Title: RHOB (Ras homolog family member B), Chlorocebus sabaeus

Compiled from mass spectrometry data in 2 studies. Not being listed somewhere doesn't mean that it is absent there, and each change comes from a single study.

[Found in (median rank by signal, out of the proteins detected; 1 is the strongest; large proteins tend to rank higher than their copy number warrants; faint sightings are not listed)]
- COS-7 cells [no. 710 of 7900 (1 study)]
- Vero E6 cells (Chlorocebus sabaeus with Severe acute respiratory syndrome coronavirus 2) [no. 2900 of 6100 (1 study)]
- Vero E6 cells [no. 3100 of 6100 (1 study)]